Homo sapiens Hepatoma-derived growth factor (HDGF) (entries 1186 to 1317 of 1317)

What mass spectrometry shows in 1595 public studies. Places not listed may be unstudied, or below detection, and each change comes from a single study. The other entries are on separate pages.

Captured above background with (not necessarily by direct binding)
  IRF9-TurboID vs TurboID-GFP, both with IFN-α2 for 120 min [streptavidin pull-downs of biotinylated proteins from human MRC-5/hTERT lung fibroblasts expressing TurboID fusions]: 15-fold (n=3)
  OB-b3 probe vs parent compound OB-b alone [streptavidin-type (NeutrAvidin) enrichment of probe-labelled proteins from human SJSA-1 cells]: quantified only in probe (n=4)
  EdU-labelled nascent chromatin capture vs no-EdU control [EdU-labelled nascent chromatin captured by iPOC from human U2OS cells]: 8.3-fold (n=6)
  TurboID-Δ133p53α pull-down vs TurboID alone [streptavidin pull-downs from human U2OS Flp-In T-REx cells expressing TurboID fusions, induced with tetracycline for 24 h]: quantified only in Δ133p53α (n=3)
  TurboID-Δ40p53α pull-down vs TurboID alone [streptavidin pull-downs from human U2OS Flp-In T-REx cells expressing TurboID fusions, induced with tetracycline for 24 h]: quantified only in Δ40p53α (n=3)

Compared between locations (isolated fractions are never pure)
  embryonal carcinoma cells vs foreskin fibroblasts [Homo sapiens]: 1.6-fold lower (n=3)
  late vs early endosomes, infected without amphotericin B [Homo sapiens A549 cells]: 1.6-fold lower (n=3)
  primary adipocytes vs stromal vascular fraction [Homo sapiens]: 3-fold lower (n=7)
  anion exchange late peak vs protein extract [guanidine-HCl extracts of thoracic aortic aneurysm tissue from patients]: 4.8-fold lower (n=3)
  anion exchange early peak vs protein extract [guanidine-HCl extracts of thoracic aortic aneurysm tissue from patients]: 19-fold higher (n=3)
  anion exchange late peak vs early peak [guanidine-HCl extracts of thoracic aortic aneurysm tissue from patients]: 81-fold lower (n=3)
  density fraction 4 (endo-lysosomal-enriched EVs) vs fraction 1 (plasma membrane-enriched EVs) [extracellular vesicles isolated by density gradient from postmortem brain tissue of individuals with Alzheimer's disease]: 1.9-fold lower (n=8)
  density fraction 8 vs fraction 1 [extracellular vesicles isolated by density gradient from postmortem brain tissue of individuals with Alzheimer's disease]: 2.7-fold lower (n=5)
  CAF secretome vs colorectal cancer cell secretome [Homo sapiens culture medium]: 2-fold lower (n=9)
  cancer-associated fibroblasts vs cancer cell lines [Homo sapiens]: 1.9-fold lower (n=3)
  isolated cerebral vessels vs bulk cortical tissue [cortical brain tissue of healthy adult humans]: 6.4-fold lower (n=4)
  nucleus vs cytoplasm in mock-infected cells [Homo sapiens cultured cells]: 2.7-fold lower (n=4)
  exomeres vs extracellular vesicle pellet, 2D culture [conditioned medium of human DiFi colorectal cancer cells]: 8.4-fold higher (n=3)
  supermeres vs extracellular vesicle pellet, 2D culture [conditioned medium of human DiFi colorectal cancer cells]: 18-fold higher (n=3)
  epithelium overlying fibroblastic foci vs IPF alveoli [laser-capture microdissected formalin-fixed lung tissue from humans]: 1.7-fold higher (n=11)
  fibroblasts vs embryonic stem cells [Homo sapiens]: 1.7-fold higher (n=3)
  fibroblastic foci vs IPF alveoli [laser-capture microdissected formalin-fixed lung tissue from humans]: 3.8-fold higher (n=12)
  fibroblasts vs iPSCs [Homo sapiens]: 1.4-fold higher (n=3)
  nuclear vs cytoplasmic fraction, mock-infected [Homo sapiens foreskin fibroblasts]: 5.9-fold lower (n=3)
  HCT116 vs HCT15 cells, both with BSA vehicle [Homo sapiens]: 1.8-fold higher (n=6)
  nuclear fraction vs cytoplasmic fraction [Homo sapiens HEK293F cells]: 3.1-fold lower (n=4)
  HT-29 cells vs iPSCs [Homo sapiens]: 2.2-fold higher (n=3)
  Huh-7 Lunet hepatoma cells vs HEK293 cells [Homo sapiens]: 1.9-fold higher (n=4)
  neurites vs somata, wild-type ZNF804A [Homo sapiens iPSC-derived cortical neurons]: 1.9-fold lower (n=5)
  100,000 g pellet vs 10,000 g pellet [extracellular vesicles from conditioned medium of human Jurkat cells]: 2-fold lower (n=3)
  KURAMOCHI vs NIHOVCAR3 cells [Homo sapiens]: 3.4-fold higher (n=6)
  KURAMOCHI vs CAOV3 cells [Homo sapiens]: 3.9-fold higher (n=6)
  MCF-7 vs HEK293 cells [Homo sapiens]: 2.7-fold higher (n=3)
  MoVes vs small EVs [extracellular vesicles from human MDA-MB-231 breast cancer cells]: 2.7-fold lower (n=3)
  nucleus vs whole cell input [human neural stem cells]: 2.3-fold higher (n=4)
  nucleus vs cytosol [human neural stem cells]: 2.9-fold higher (n=4)
  PC3 vs 22RV1 cells, both vehicle controls in full medium [Homo sapiens]: 2.1-fold lower (n=2)
  RKO cells vs iPSCs [Homo sapiens]: 1.5-fold higher (n=3)
  SCC-25 cells vs HSC-6 cells [Homo sapiens]: 2.6-fold higher (n=3)
  tumor cell compartment vs stroma compartment, primary tumor [Homo sapiens]: 5-fold higher (n=12)
  small extracellular vesicles vs cell lysate [human SW480 colorectal cancer cells]: quantified only in SW480 lysate (n=3)
  small membrane-bound remnants vs cell lysate [human SW480 colorectal cancer cells]: quantified only in SW480 lysate (n=3)
  small membrane-bound remnants vs cell lysate [human SW620 colorectal cancer cells]: 6.9-fold lower (n=3)
  whole adipose tissue vs stromal vascular fraction [Homo sapiens]: 1.5-fold lower (n=7)
  white matter vs cortex in control brain [laser-microdissected formalin-fixed post-mortem human brain tissue]: 5.1-fold higher (n=3)

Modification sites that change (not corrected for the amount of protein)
  K105 acetylation (P51858): MS-275 (3 µM, 24 h) vs untreated [human HAP1 cells]: 1.5-fold lower (n=3)
  K11 acetylation (P51858): MS-275 (3 µM, 24 h) vs untreated [human HAP1 cells]: 1.3-fold lower (n=3)
  K11 acetylation (P51858): HDAC3 knockout with catalytically inactive HDAC3 vs wild type [human HAP1 cells]: 1.3-fold lower (n=3)
  K19 acetylation (P51858): MS-275 (3 µM, 24 h) vs untreated [human HAP1 cells]: 1.3-fold lower (n=3)
  K226 acetylation (P51858): HDAC3 knockout with catalytically inactive HDAC3 vs wild type [human HAP1 cells]: 1.6-fold lower (n=3)
  S102 phosphorylation (P51858): MRTX1257 (24 h) vs DMSO [human MIA PaCa-2 pancreatic cancer cells]: 1.9-fold higher (n=4)
  S103 phosphorylation (P51858): activation for 18 h vs unstimulated [human Jurkat T cells]: 1.9-fold higher (n=3)
  S103 phosphorylation (P51858): vvDD-IL2 vaccinia virus infection vs mock [human PANC-1 pancreatic carcinoma cells]: 1.8-fold higher (n=4)
  S103 phosphorylation (P51858): USP7 inhibitor (2 h) vs untreated [human retinal pigment epithelial cells]: 1.7-fold higher (n=3)
  S103 phosphorylation (P51858): USP7 inhibitor (4 h) vs untreated [human retinal pigment epithelial cells]: 1.9-fold higher (n=2)
  S103 phosphorylation (P51858): okadaic acid vs untreated [human retinal pigment epithelial cells]: 2-fold higher (n=3)
  S107 phosphorylation (P51858): 30 min anti-IgM stimulation vs unstimulated, both with DMSO solvent [human BL-2 Burkitt lymphoma cells]: 2.3-fold higher (n=2)
  S107 phosphorylation (P51858): 10% serum (10 min) vs untreated [human HaCaT cells]: 7.9-fold higher (n=4)
  S107 phosphorylation (P51858): PIM3 overexpression vs control [human liver cancer cells]: 2.8-fold lower (n=3)
  S107 phosphorylation (P51858): EGF 5 nM (10 min) vs unstimulated in TAMR cells [human MCF7 breast cancer cells]: 6.1-fold higher (n=3)
  S107 phosphorylation (P51858): cisplatin for 24 h vs untreated, V5 control cells [human OVCAR5 ovarian cancer cells]: 3-fold higher (n=4)
  S107 phosphorylation (P51858): SCF (30 min) vs untreated [human skin-derived mast cells cultured from skin]: quantified only in SCF 30 min (n=3)
  S107 phosphorylation (P51858): SCF (30 min) vs untreated [human skin-derived mast cells cultured from foreskin tissue]: quantified only in SCF 30 min (n=3)
  S132 phosphorylation (P51858): CT45 siRNA vs control siRNA, untreated [human 59M ovarian cancer cells]: 3.8-fold higher (n=4)
  S132 phosphorylation (P51858): activation for 6 h vs unstimulated [human Jurkat T cells]: 2.9-fold lower (n=3)
  S132 phosphorylation (P51858): z-VAD-FMK added to carfilzomib vs carfilzomib alone [human MM.1S multiple myeloma cells]: 2-fold lower (n=3)
  S132 phosphorylation (P51858): cisplatin for 24 h vs untreated, V5 control cells [human OVCAR5 ovarian cancer cells]: 3.3-fold higher (n=4)
  S132 phosphorylation (P51858): okadaic acid vs untreated [human retinal pigment epithelial cells]: 1.5-fold lower (n=3)
  S132 phosphorylation (P51858): 2 µM rosiglitazone vs solvent control [differentiated human SGBS adipocytes at day 12]: 1.7-fold higher (n=4)
  S132 phosphorylation (P51858): differentiated adipocytes (solvent) vs preadipocytes [differentiated human SGBS adipocytes at day 12 vs human SGBS preadipocytes]: 3.3-fold lower (n=4)
  S132 phosphorylation (P51858): 4 days vs 0 min of differentiation [human pluripotent stem cells differentiating into cerebral organoids]: 1.4-fold higher (n=4)
  S132 phosphorylation (P51858): 8 days vs 0 min of differentiation [human pluripotent stem cells differentiating into cerebral organoids]: 1.3-fold higher (n=4)
  S132 and/or S133 phosphorylation (P51858): calcium ionophore-derived EVs (30 min) vs PBS [human HMEC-1 microvascular endothelial cells]: 2.4-fold higher (n=3)
  S132 and/or S133 phosphorylation (P51858): GLP-1 (100 nM) vs buffer with 10 mM glucose [human pancreatic islets from an organ donor]: 12-fold lower (n=4)
  S132 and/or S133 phosphorylation (P51858): SP600125 (10 µM, 48 h) vs DMSO [human U2OS cells]: 1.3-fold higher (n=3)
  S133 phosphorylation (P51858): activation for 6 h vs unstimulated [human Jurkat T cells]: 3.4-fold lower (n=3)
  S133 phosphorylation (P51858): z-VAD-FMK added to carfilzomib vs carfilzomib alone [human MM.1S multiple myeloma cells]: 2.3-fold lower (n=3)
  S133 phosphorylation (P51858): lapatinib (24 h) vs DMSO [human OE19 oesophageal adenocarcinoma cells]: 1.7-fold higher (n=3)
  S133 phosphorylation (P51858): cisplatin for 24 h vs untreated, V5-CT45 cells [human OVCAR5 ovarian cancer cells]: 2.7-fold higher (n=4)
  S133 phosphorylation (P51858): okadaic acid vs untreated [human retinal pigment epithelial cells]: 1.5-fold lower (n=3)
  S133 phosphorylation (P51858): 2 µM rosiglitazone vs solvent control [differentiated human SGBS adipocytes at day 12]: 1.7-fold higher (n=4)
  S133 phosphorylation (P51858): differentiated adipocytes (solvent) vs preadipocytes [differentiated human SGBS adipocytes at day 12 vs human SGBS preadipocytes]: 3.2-fold lower (n=4)
  S133 phosphorylation (P51858): 4 days vs 0 min of differentiation [human pluripotent stem cells differentiating into cerebral organoids]: 1.6-fold higher (n=4)
  S133 phosphorylation (P51858): 8 days vs 0 min of differentiation [human pluripotent stem cells differentiating into cerebral organoids]: 1.6-fold higher (n=4)
  S133 phosphorylation (P51858): MRTX1257 (24 h) vs DMSO [human SW837 colorectal cancer cells]: 2.3-fold higher (n=4)
  S133 phosphorylation (P51858): MRTX1257 (72 h) vs DMSO [human SW837 colorectal cancer cells]: 2.9-fold higher (n=4)
  S165 phosphorylation (P51858): CT45 siRNA vs control siRNA, untreated [human 59M ovarian cancer cells]: 1.8-fold lower (n=4)
  S165 phosphorylation (P51858): CT45 siRNA vs control siRNA, carboplatin [human 59M ovarian cancer cells]: 2.1-fold lower (n=4)
  S165 phosphorylation (P51858): CRP-XL (10 µg/ml, 5 min) vs resting [washed blood platelets from healthy adult volunteers]: 1.3-fold lower (n=5)
  S165 phosphorylation (P51858): activation for 6 h vs unstimulated [human Jurkat T cells]: 2.6-fold lower (n=3)
  S165 phosphorylation (P51858): cisplatin for 24 h vs untreated, V5 control cells [human OVCAR5 ovarian cancer cells]: 1.9-fold lower (n=4)
  S165 phosphorylation (P51858): cisplatin for 24 h vs untreated, V5-CT45 cells [human OVCAR5 ovarian cancer cells]: 2-fold lower (n=4)
  S165 phosphorylation (P51858): USP7 inhibitor (4 h) vs untreated [human retinal pigment epithelial cells]: 1.5-fold lower (n=2)
  S165 phosphorylation (P51858): okadaic acid vs untreated [human retinal pigment epithelial cells]: 1.5-fold lower (n=3)
  S165 phosphorylation (P51858): kinase-dead DYRK1A(K188R)-SFB vs wild-type DYRK1A-SFB overexpression [human RPE-1 retinal pigment epithelial cells]: 2.3-fold higher (n=4)
  S165 phosphorylation (P51858): differentiated adipocytes (solvent) vs preadipocytes [differentiated human SGBS adipocytes at day 12 vs human SGBS preadipocytes]: 2.7-fold lower (n=4)
  S165 phosphorylation (P51858): 4 days vs 0 min of differentiation [human pluripotent stem cells differentiating into cerebral organoids]: 1.3-fold higher (n=4)
  S165 phosphorylation (P51858): 8 days vs 0 min of differentiation [human pluripotent stem cells differentiating into cerebral organoids]: 1.5-fold higher (n=4)
  S202 phosphorylation (P51858): MRTX1257 (24 h) vs DMSO [human NCI-H358 lung cancer cells]: 1.4-fold higher (n=4)
  S202 phosphorylation (P51858): monkeypox virus infection (24 h) vs mock [human foreskin fibroblast HFF-1 cells]: 1.5-fold lower (n=5)
  S202 phosphorylation (P51858): USP7 inhibitor (2 h) vs untreated [human retinal pigment epithelial cells]: 1.4-fold higher (n=3)
  S202 phosphorylation (P51858): okadaic acid vs untreated [human retinal pigment epithelial cells]: 1.5-fold lower (n=3)
  S202 phosphorylation (P51858): 4 days vs 0 min of differentiation [human pluripotent stem cells differentiating into cerebral organoids]: 2.4-fold higher (n=4)
  S202 phosphorylation (P51858): 8 days vs 0 min of differentiation [human pluripotent stem cells differentiating into cerebral organoids]: 2.7-fold higher (n=4)
  S206 phosphorylation (P51858): 10% serum (10 min) vs untreated [human MIA PaCa-2 cells]: 26-fold higher (n=4)
  S206 phosphorylation (P51858): 10 µM ALGERNON (72 h) vs untreated [human U251 glioblastoma cells]: 2.1-fold lower (n=4)
  S239 phosphorylation (P51858): hypoxia and glucose deprivation vs normoxia and glucose-replete [human 5637 bladder cancer cells]: 2.1-fold higher (n=3)
  S239 phosphorylation (P51858): CT45 siRNA vs control siRNA, carboplatin [human 59M ovarian cancer cells]: 1.9-fold lower (n=4)
  S239 phosphorylation (P51858): Salmonella infection (2 h) vs uninfected [human HCT116 cells]: 1.6-fold higher (n=3)
  S239 phosphorylation (P51858): Salmonella infection for 2 h vs 30 min [human HCT116 cells]: 1.5-fold higher (n=3)
  S239 phosphorylation (P51858): monkeypox virus infection (24 h) vs mock [human foreskin fibroblast HFF-1 cells]: quantified only in MPXV 24 h (n=5)
  S239 phosphorylation (P51858): MRTX1257 (24 h) vs DMSO [human MIA PaCa-2 pancreatic cancer cells]: 2.3-fold higher (n=4)
  S239 phosphorylation (P51858): lapatinib (24 h) vs DMSO [human OE19 oesophageal adenocarcinoma cells]: 2.7-fold higher (n=3)
  S239 phosphorylation (P51858): cisplatin for 24 h vs untreated, V5-CT45 cells [human OVCAR5 ovarian cancer cells]: 2.4-fold lower (n=4)
  S239 phosphorylation (P51858): vvDD-IL2 vaccinia virus infection vs mock [human PANC-1 pancreatic carcinoma cells]: 2.6-fold higher (n=4)
  S239 phosphorylation (P51858): kinase-dead DYRK1A(K188R)-SFB vs wild-type DYRK1A-SFB overexpression [human RPE-1 retinal pigment epithelial cells]: 1.6-fold higher (n=4)
  S239 phosphorylation (P51858): MRTX1257 (72 h) vs DMSO [human SW837 colorectal cancer cells]: 1.4-fold lower (n=4)
  S239 phosphorylation (P51858): TNF (3 h) vs DMSO vehicle [human U937 cells (control clones)]: 4.3-fold higher (n=7)
  S239 phosphorylation (P51858): TNF plus Smac mimetic plus IDN-6556 vs TNF plus Smac mimetic (3 h) [human U937 cells (control clones)]: 5.9-fold lower (n=7)
  T184 phosphorylation (P51858): 18 nM carfilzomib (24 h) vs DMSO [human MM.1S multiple myeloma cells]: 8.9-fold higher (n=3)
  T184 phosphorylation (P51858): lapatinib (24 h) vs DMSO [human OE19 oesophageal adenocarcinoma cells]: 2.1-fold higher (n=3)
  T184 phosphorylation (P51858): vvDD-IL2 vaccinia virus infection vs mock [human PANC-1 pancreatic carcinoma cells]: 1.8-fold higher (n=4)
  T184 phosphorylation (P51858): TNF plus Smac mimetic plus IDN-6556 vs TNF plus Smac mimetic (3 h) [human U937 cells (control clones)]: quantified only in TNF+Smac 3 h (n=7)
  T200 phosphorylation (P51858): MRTX1257 (24 h) vs DMSO [human NCI-H358 lung cancer cells]: 1.3-fold higher (n=4)
  T200 phosphorylation (P51858): monkeypox virus infection (24 h) vs mock [human foreskin fibroblast HFF-1 cells]: 1.7-fold lower (n=5)
  T200 phosphorylation (P51858): cisplatin for 24 h vs untreated, V5 control cells [human OVCAR5 ovarian cancer cells]: 2-fold higher (n=4)
  T200 phosphorylation (P51858): cisplatin for 24 h vs untreated, V5-CT45 cells [human OVCAR5 ovarian cancer cells]: 2.1-fold higher (n=4)
  T200 phosphorylation (P51858): vvDD-IL2 vaccinia virus infection vs mock [human PANC-1 pancreatic carcinoma cells]: 1.6-fold lower (n=4)
  T200 phosphorylation (P51858): DYRK1A(WT)-SFB overexpression vs parental [human RPE-1 retinal pigment epithelial cells]: 1.4-fold lower (n=4)
  T200 phosphorylation (P51858): 4 days vs 0 min of differentiation [human pluripotent stem cells differentiating into cerebral organoids]: 2.1-fold higher (n=4)
  T200 phosphorylation (P51858): 8 days vs 0 min of differentiation [human pluripotent stem cells differentiating into cerebral organoids]: 2.1-fold higher (n=4)
  T200 phosphorylation (P51858): LB-100 (4 µM, 12 h) vs untreated [human SW-480 colorectal adenocarcinoma cells]: 2.3-fold higher (n=4)